**NBP1 – NAP1-binding protein in Saccharomyces cerevisiae**

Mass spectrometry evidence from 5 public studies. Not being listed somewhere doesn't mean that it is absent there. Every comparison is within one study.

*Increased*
Saccharomyces cerevisiae chemostat cultures at dilution rate 0.2 per hour; nitrogen limitation (C/N 30) vs carbon limitation: 1.6-fold (n=2)
Saccharomyces cerevisiae chemostat cultures at dilution rate 0.2 per hour; nitrogen limitation (C/N 50) vs carbon limitation: 1.9-fold (n=2)
Saccharomyces cerevisiae chemostat cultures at dilution rate 0.2 per hour; nitrogen limitation (C/N 115) vs carbon limitation: 2.5-fold (n=2)

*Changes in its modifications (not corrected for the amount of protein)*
S251 and/or S253 phosphorylation (P52919): Saccharomyces cerevisiae BY4741 cells; starvation vs exponential growth: 1.9-fold lower (n=2)
S260 phosphorylation (P52919): Saccharomyces cerevisiae cells grown in SD medium; 8 days of starvation vs exponential growth, both untreated: 3.6-fold lower (n=3)
S260 phosphorylation (P52919): Saccharomyces cerevisiae BY4741 cells; starvation vs exponential growth: 1.8-fold higher (n=2)
S265 phosphorylation (P52919): W303 Saccharomyces cerevisiae cells synchronized in G1 with alpha factor and released; nocodazole mitotic arrest (90 min) vs early S-phase (30 min) after release from G1: 1.4-fold lower (n=3)
S265 phosphorylation (P52919): Saccharomyces cerevisiae BY4741 cells; starvation vs exponential growth: 2.8-fold lower (n=2)
S287 phosphorylation (P52919): Saccharomyces cerevisiae cells grown in synthetic dextrose complete medium; rim15 deletion vs wild type, both treated with rapamycin for 1 h: 3.8-fold higher (n=3)